== Palmitoyl thioesterase CPT1C (CPT1C), Homo sapiens ==

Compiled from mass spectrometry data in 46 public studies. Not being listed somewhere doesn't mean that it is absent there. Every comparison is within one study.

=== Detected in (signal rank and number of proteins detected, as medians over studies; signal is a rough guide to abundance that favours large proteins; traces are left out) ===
ovarian tumor; rank 3000 of 8900 (1 study)
CA1 region of hippocampus; rank 2500 of 5300 (1 study)
temporal cortex; rank 2500 of 5300 (1 study)
valve interstitial cells; rank 3200 of 7600 (1 study)
hippocampus; rank 2800 of 5000 (2 studies, 2600 to 2900)
perirhinal cortex; rank 2800 of 4900 (1 study)
entorhinal cortex; rank 2900 of 4800 (1 study)
cerebral cortex; rank 3200 of 6100 (2 studies, 3000 to 3500)
white matter; rank 3500 of 6900 (1 study)
differentiated neural progenitor cells; rank 3300 of 5900 (1 study)
temporal lobe; rank 2600 of 3800 (1 study)
2-cell embryo; rank 3300 of 6100 (1 study)
dentate gyrus; rank 3000 of 4900 (1 study)
cortical organoids; rank 3400 of 6100 (1 study)
cerebral organoids; rank 3900 of 7800 (1 study)
iPSC-derived neurons; rank 3800 of 7600 (2 studies, 3200 to 4400)
iPSC-derived dopaminergic neurons; rank 4200 of 8800 (1 study)
TT cells; rank 4200 of 8100 (1 study)
induced pluripotent stem cells; rank 4000 of 7300 (2 studies, 2800 to 5200)
astrocytes (Homo sapiens with Human immunodeficiency virus 1 with Severe acute respiratory syndrome coronavirus 2); rank 3600 of 5600 (1 study)
germinal vesicle oocytes; rank 3800 of 6000 (1 study)
prefrontal cortex; rank 4500 of 8500 (1 study)
astrocytes (Homo sapiens with Severe acute respiratory syndrome coronavirus 2); rank 3700 of 5600 (1 study)
telencephalic organoids; rank 3800 of 5900 (1 study)
induced neurons; rank 4300 of 7600 (3 studies, 1800 to 5000)
OV231 cells; rank 4400 of 7200 (1 study)
iPSC-derived neural cells; rank 4700 of 8300 (1 study)
COR-L24 cells; rank 4900 of 8500 (1 study)
SH-SY5Y cells; rank 5100 of 8900 (4 studies, 4300 to 5900)
hippocampal graft (Homo sapiens with Mus musculus); rank 5000 of 7600 (1 study)
medulloblastoma; rank 5500 of 8200 (1 study)
kidney tubular epithelial cells; rank 5900 of 9200 (1 study)
medulloblastoma tumor; rank 5600 of 8300 (1 study)
D283 Med cells; rank 6000 of 9600 (1 study)

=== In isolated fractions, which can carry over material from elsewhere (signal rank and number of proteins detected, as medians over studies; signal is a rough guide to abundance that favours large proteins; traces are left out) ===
retinal pigment epithelium, mitochondria-enriched fraction; rank 1200 of 4100 (1 study)

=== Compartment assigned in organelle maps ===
endoplasmic reticulum; iNeurons

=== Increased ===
narciclasine (24 h) vs DMSO, in human HMC3 microglial cells: 1.5x (n=3)
Inflachromene (5 days) vs untreated, in proliferative early-passage human IMR90 lung fibroblasts: 2.2x (n=3)
serum starvation (0.01% FBS, 1 day) vs complete medium, in proliferative early-passage human IMR90 lung fibroblasts: 1.7x (n=3)
Ngn2-induced neurons (18 days) vs hiPSCs, in human hiPSC-derived Ngn2-induced neurons vs human hiPSCs: 12x (n=2)
ATG12 knockout vs wild type, in human H9 embryonic stem cell-derived induced neurons at day 20 of differentiation: 1.3x (n=4)
day 7 of neuronal induction vs undifferentiated iPSCs, in human iPSC-derived cells carrying doxycycline-inducible NGN2, cultured feeder-free: 7.9x (n=3)
day 14 of neuronal induction vs undifferentiated iPSCs, in human iPSC-derived cells carrying doxycycline-inducible NGN2, cultured feeder-free: 10x (n=3)
day 7 of neuronal differentiation vs undifferentiated iPSCs, in human KOLF2.1J iPSCs differentiated into neurons in culture: 5.8x (n=5)
day 10 of neuronal differentiation vs undifferentiated iPSCs, in human KOLF2.1J iPSCs differentiated into neurons in culture: 7.4x (n=5)
day 14 of neuronal differentiation vs undifferentiated iPSCs, in human KOLF2.1J iPSCs differentiated into neurons in culture: 8.1x (n=5)
day 21 of neuronal differentiation vs undifferentiated iPSCs, in human KOLF2.1J iPSCs differentiated into neurons in culture: 7.4x (n=5)
day 28 of neuronal differentiation vs undifferentiated iPSCs, in human KOLF2.1J iPSCs differentiated into neurons in culture: 8.2x (n=5)
day 15 of differentiation vs day 0, wild type, in human LUHMES cells differentiated towards neurons in culture: quantified only in WT day 15 (n=3)
CHI3L1 overexpression vs empty vector, in patient-derived glioblastoma cell lines grown as neurospheres: 2.6x (n=5)
differentiation for 10 days vs undifferentiated, wild type, in human SH-SY5Y neuroblastoma cells: 2x (n=3)

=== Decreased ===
DMAG-17 (3 days) vs untreated, in proliferative early-passage human IMR90 lung fibroblasts: 1.7x (n=3)
replicative senescence vs proliferative, both treated with 8 uM Bortezomib for 4 h, in human IMR90 lung fibroblasts: 2x (n=4)
CL1-5 cell line vs CL1-0 cell line, in membrane proteins from human lung adenocarcinoma cell lines: quantified only in CL1-0 (n=3)

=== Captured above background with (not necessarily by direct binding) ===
3xFLAG-AMBRA1 pull-down vs 3xFLAG alone, in anti-FLAG pull-downs from human BT-12 atypical teratoid rhabdoid tumor cells: quantified only in BT12 AMBRA1 (n=5)
673A-MA probe pull-down vs DMSO no-probe control, in streptavidin pull-downs from human cells with doxycycline-induced NRAS Q61R expression after 14 days of senescence induction: quantified only in 673A-MA probe (n=4)

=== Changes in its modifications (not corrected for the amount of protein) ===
T294 phosphorylation (Q8TCG5): 10% serum (10 min) vs untreated, in human DLD-1 cells: 12x lower (n=4)